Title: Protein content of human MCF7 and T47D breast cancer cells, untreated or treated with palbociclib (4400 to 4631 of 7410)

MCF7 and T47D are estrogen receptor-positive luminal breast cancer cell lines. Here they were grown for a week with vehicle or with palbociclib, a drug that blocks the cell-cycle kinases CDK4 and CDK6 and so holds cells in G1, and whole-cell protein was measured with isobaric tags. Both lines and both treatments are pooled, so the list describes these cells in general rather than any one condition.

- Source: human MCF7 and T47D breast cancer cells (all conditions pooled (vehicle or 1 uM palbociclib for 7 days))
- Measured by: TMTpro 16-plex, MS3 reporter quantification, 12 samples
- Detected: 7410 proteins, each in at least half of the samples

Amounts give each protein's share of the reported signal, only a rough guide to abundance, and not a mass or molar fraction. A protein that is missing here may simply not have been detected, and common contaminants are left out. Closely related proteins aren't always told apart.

Gene,Name,Abundance (ppm)
ICA1,Islet cell autoantigen 1,39
ANGEL2,Protein angel homolog 2,39
LDLR,Low-density lipoprotein receptor,39
RHBDF1,Inactive rhomboid protein 1,39
FMN1,Formin-1,39
ARHGEF10,Rho guanine nucleotide exchange factor 10,39
CCDC85C,Coiled-coil domain-containing protein 85C,39
DNAH17,Dynein axonemal heavy chain 17,39
RANBP9,Ran-binding protein 9,39
NUSAP1,Nucleolar and spindle-associated protein 1,39
TIPIN,TIMELESS-interacting protein,39
ARHGAP18,Rho GTPase-activating protein 18,39
SLC2A1,"Solute carrier family 2, facilitated glucose transporter member 1",39
CHP1,Calcineurin B homologous protein 1,39
GFM2,"Ribosome-releasing factor 2, mitochondrial",39
SNUPN,Snurportin-1,38
DCAF16,DDB1- and CUL4-associated factor 16,38
UTP23,rRNA-processing protein UTP23 homolog,38
SYTL5,Synaptotagmin-like protein 5,38
PIGU,GPI-anchor transamidase component PIGU,38
RGS10,Regulator of G-protein signaling 10,38
AKAP17A,A-kinase anchor protein 17A,38
ASPM,Abnormal spindle-like microcephaly-associated protein,38
PRDM15,PR domain zinc finger protein 15,38
UBAP1,Ubiquitin-associated protein 1,38
SLC7A2,Cationic amino acid transporter 2,38
PROSER2,Proline and serine-rich protein 2,38
ULK3,Serine/threonine-protein kinase ULK3,38
LYPD3,Ly6/PLAUR domain-containing protein 3,38
NKIRAS2,NF-kappa-B inhibitor-interacting Ras-like protein 2,38
HAUS3,HAUS augmin-like complex subunit 3,38
FOSL2,Fos-related antigen 2,38
PDCD2,Programmed cell death protein 2,38
HLA-A,"HLA class I histocompatibility antigen, A alpha chain",38
MB21D2,Nucleotidyltransferase MB21D2,38
GXYLT1,Glucoside xylosyltransferase 1,38
ST14,Suppressor of tumorigenicity 14 protein,38
BLOC1S1,Biogenesis of lysosome-related organelles complex 1 subunit 1,38
CACUL1,CDK2-associated and cullin domain-containing protein 1,38
GABARAP,Gamma-aminobutyric acid receptor-associated protein,38
POGLUT1,Protein O-glucosyltransferase 1,38
FOXK2,Forkhead box protein K2,38
SLC35C1,GDP-fucose transporter 1,38
SSU72,RNA polymerase II subunit A C-terminal domain phosphatase SSU72,38
INTS15,Integrator complex subunit 15,38
CPE,Carboxypeptidase E,38
GNG12,Guanine nucleotide-binding protein G(I)/G(S)/G(O) subunit gamma-12,38
RAB28,Ras-related protein Rab-28,38
SLC35E1,Solute carrier family 35 member E1,38
MARCHF5,E3 ubiquitin-protein ligase MARCHF5,38
HAUS6,HAUS augmin-like complex subunit 6,38
GNPDA2,Glucosamine-6-phosphate deaminase 2,38
MPZL1,Myelin protein zero-like protein 1,38
SPEN,Msx2-interacting protein,38
GBP1,Guanylate-binding protein 1,38
PAAF1,Proteasomal ATPase-associated factor 1,38
ALG2,"Alpha-1,3/1,6-mannosyltransferase ALG2",38
AAAS,Aladin,38
XPO6,Exportin-6,38
MOCS2,Molybdopterin synthase sulfur carrier subunit,38
FTH1,Ferritin heavy chain,38
CAMLG,Guided entry of tail-anchored proteins factor CAMLG,38
CDYL2,Chromodomain Y-like protein 2,38
CARD19,Caspase recruitment domain-containing protein 19,38
NRBP1,Nuclear receptor-binding protein,38
RTCA,RNA 3'-terminal phosphate cyclase,38
MAPKAP1,Target of rapamycin complex 2 subunit MAPKAP1,37
BCCIP,BRCA2 and CDKN1A-interacting protein,37
SP110,Sp110 nuclear body protein,37
PGCKA1,PDCD10 and GCKIII kinases-associated protein 1,37
STEEP1,STING ER exit protein,37
UBL7,Ubiquitin-like protein 7,37
TARBP2,RISC-loading complex subunit TARBP2,37
PTGR3,Prostaglandin reductase 3,37
PAXIP1,PAX-interacting protein 1,37
GINS3,DNA replication complex GINS protein PSF3,37
HEATR3,HEAT repeat-containing protein 3,37
ZDHHC20,Palmitoyltransferase ZDHHC20,37
NT5DC2,5'-nucleotidase domain-containing protein 2,37
ARMCX2,Armadillo repeat-containing X-linked protein 2,37
USP25,Ubiquitin carboxyl-terminal hydrolase 25,37
TTC5,Tetratricopeptide repeat protein 5,37
JARID2,Protein Jumonji,37
RC3H1,Roquin-1,37
TAF12,Transcription initiation factor TFIID subunit 12,37
BRPF1,Peregrin,37
RAPH1,Ras-associated and pleckstrin homology domains-containing protein 1,37
MRPS12,Small ribosomal subunit protein uS12m,37
SULF2,Extracellular sulfatase Sulf-2,37
WWTR1,WW domain-containing transcription regulator protein 1,37
CD151,CD151 antigen,37
SNIP1,Smad nuclear-interacting protein 1,37
CIR1,Corepressor interacting with RBPJ 1,37
SH3GLB1,Endophilin-B1,37
SERINC3,Serine incorporator 3,37
POLR3B,DNA-directed RNA polymerase III subunit RPC2,37
MICALL1,MICAL-like protein 1,37
DPH6,Diphthine--ammonia ligase,37
TUFT1,Tuftelin,37
XPNPEP3,Xaa-Pro aminopeptidase 3,37
SIKE1,Suppressor of IKBKE 1,37
DAZAP1,DAZ-associated protein 1,37
CERCAM,Inactive glycosyltransferase 25 family member 3,37
C15orf40,UPF0235 protein C15orf40,37
UNC119,Protein unc-119 homolog A,37
YRDC,Threonylcarbamoyl-AMP synthase,37
HNMT,Histamine N-methyltransferase,37
TBC1D22A,TBC1 domain family member 22A,37
PODXL,Podocalyxin,37
GSTT2B,Glutathione S-transferase theta-2B,37
S100A2,Protein S100-A2,37
POLR2I,DNA-directed RNA polymerase II subunit RPB9,37
NUDT2,Bis(5'-nucleosyl)-tetraphosphatase [asymmetrical],37
ARB2A,Cotranscriptional regulator ARB2A,37
ARL8A,ADP-ribosylation factor-like protein 8A,37
USP28,Ubiquitin carboxyl-terminal hydrolase 28,37
MRPL57,Large ribosomal subunit protein mL63,37
ENPP4,Bis(5'-adenosyl)-triphosphatase ENPP4,37
COBL,Protein cordon-bleu,37
ITSN1,Intersectin-1,37
GLRX,Glutaredoxin-1,37
INPP5A,Inositol polyphosphate-5-phosphatase A,37
HPS6,BLOC-2 complex member HPS6,37
TMSB4X,Thymosin beta-4,36
PPP1R12C,Protein phosphatase 1 regulatory subunit 12C,36
SHANK2,SH3 and multiple ankyrin repeat domains protein 2,36
TRMT112,Multifunctional methyltransferase subunit TRM112-like protein,36
ARSD,Arylsulfatase D,36
MGP,Matrix Gla protein,36
BORCS6,BLOC-1-related complex subunit 6,36
RAB9A,Ras-related protein Rab-9A,36
TTC27,Tetratricopeptide repeat protein 27,36
TRUB1,Pseudouridylate synthase TRUB1,36
RELCH,RAB11-binding protein RELCH,36
FAAH,Fatty-acid amide hydrolase 1,36
PRRT3,Proline-rich transmembrane protein 3,36
LRRC8A,Volume-regulated anion channel subunit LRRC8A,36
PTPRK,Receptor-type tyrosine-protein phosphatase kappa,36
BACC1,BPTF-associated chromatin complex component 1,36
ATG2B,Autophagy-related protein 2 homolog B,36
ERCC4,DNA repair endonuclease XPF,36
DHX40,Probable ATP-dependent RNA helicase DHX40,36
TMA16,Translation machinery-associated protein 16,36
UAP1,UDP-N-acetylhexosamine pyrophosphorylase,36
PATL1,Protein PAT1 homolog 1,36
EI24,Etoposide-induced protein 2.4 homolog,36
TMED1,Transmembrane emp24 domain-containing protein 1,36
TRMT1,tRNA (guanine(26)-N(2))-dimethyltransferase,36
WDR89,WD repeat-containing protein 89,36
SATB1,DNA-binding protein SATB1,36
RPS6KA5,Ribosomal protein S6 kinase alpha-5,36
PLEKHA5,Pleckstrin homology domain-containing family A member 5,36
YIPF5,Protein YIPF5,36
HEMK2,Methyltransferase HEMK2,36
TIMM17B,Mitochondrial import inner membrane translocase subunit Tim17-B,36
CDC26,Anaphase-promoting complex subunit CDC26,36
TRIM47,E3 ubiquitin-protein ligase TRIM47,36
SLC39A10,Zinc transporter ZIP10,36
APOO,MICOS complex subunit MIC26,36
URI1,Unconventional prefoldin RPB5 interactor 1,36
DAB2IP,Disabled homolog 2-interacting protein,36
DPAGT1,UDP-N-acetylglucosamine--dolichyl-phosphate N-acetylglucosaminephosphotransferase,36
LGALS8,Galectin-8,36
UBAC1,Ubiquitin-associated domain-containing protein 1,36
RNF2,E3 ubiquitin-protein ligase RING2,36
DCTN5,Dynactin subunit 5,36
DNAAF2,Protein kintoun,36
SIAE,Sialate O-acetylesterase,36
RPRD1A,Regulation of nuclear pre-mRNA domain-containing protein 1A,36
TMEM128,Transmembrane protein 128,35
PTK6,Protein-tyrosine kinase 6,35
CDS1,Phosphatidate cytidylyltransferase 1,35
CDH3,Cadherin-3,35
TRMT10A,tRNA methyltransferase 10 homolog A,35
PSPH,Phosphoserine phosphatase,35
GID8,Glucose-induced degradation protein 8 homolog,35
SPCS1,Signal peptidase complex subunit 1,35
PSMB9,Proteasome subunit beta type-9,35
NGDN,Neuroguidin,35
MRPL21,Large ribosomal subunit protein bL21m,35
BST2,Bone marrow stromal antigen 2,35
PRDM2,PR domain zinc finger protein 2,35
SPINDOC,Spindlin interactor and repressor of chromatin-binding protein,35
GDAP1,Ganglioside-induced differentiation-associated protein 1,35
EFR3A,Protein EFR3 homolog A,35
DROSHA,Ribonuclease 3,35
NAA30,N-alpha-acetyltransferase 30,35
RAB4A,Ras-related protein Rab-4A,35
MAFK,Transcription factor MafK,35
PPHLN1,Periphilin-1,35
QPRT,Nicotinate-nucleotide pyrophosphorylase [carboxylating],35
MICAL2,[F-actin]-monooxygenase MICAL2,35
DYNC2I1,Cytoplasmic dynein 2 intermediate chain 1,35
PKMYT1,Membrane-associated tyrosine- and threonine-specific cdc2-inhibitory kinase,35
SMIM20,Small integral membrane protein 20,35
ZC3H7B,Zinc finger CCCH domain-containing protein 7B,35
PPP3R1,Calcineurin subunit B type 1,35
ZFP91,E3 ubiquitin-protein ligase ZFP91,35
SGSM3,Small G protein signaling modulator 3,35
LPCAT3,Lysophospholipid acyltransferase 5,35
SH3BGRL3,SH3 domain-binding glutamic acid-rich-like protein 3,35
CD58,Lymphocyte function-associated antigen 3,35
MED15,Mediator of RNA polymerase II transcription subunit 15,35
INPP5K,Inositol polyphosphate 5-phosphatase K,35
LAMB2,Laminin subunit beta-2,35
EAPP,E2F-associated phosphoprotein,35
MTX3,Metaxin-3,35
SLC27A1,Long-chain fatty acid transport protein 1,35
ASXL2,Putative Polycomb group protein ASXL2,35
LRRC42,Leucine-rich repeat-containing protein 42,35
ZFP42,Zinc finger protein 42 homolog,35
REXO4,RNA exonuclease 4,35
DHPS,Deoxyhypusine synthase,35
PIGK,GPI-anchor transamidase,35
LHPP,Phospholysine phosphohistidine inorganic pyrophosphate phosphatase,35
MED13L,Mediator of RNA polymerase II transcription subunit 13-like,35
TDG,G/T mismatch-specific thymine DNA glycosylase,35
WDR7,WD repeat-containing protein 7,35
PLK1,Serine/threonine-protein kinase PLK1,35
NMT2,Glycylpeptide N-tetradecanoyltransferase 2,35
MTR,Methionine synthase,35
HSD17B8,(3R)-3-hydroxyacyl-CoA dehydrogenase,35
SNX17,Sorting nexin-17,35
FTSJ1,tRNA (cytidine(32)/guanosine(34)-2'-O)-methyltransferase,35
DCUN1D5,DCN1-like protein 5,35
ENPP1,Ectonucleotide pyrophosphatase/phosphodiesterase family member 1,35
SLC16A7,Monocarboxylate transporter 2,34
USP48,Ubiquitin carboxyl-terminal hydrolase 48,34
MRPL32,Large ribosomal subunit protein bL32m,34
CEP170,Centrosomal protein of 170 kDa,34
FRG1,Protein FRG1,34
ABCB10,"ATP-binding cassette sub-family B member 10, mitochondrial",34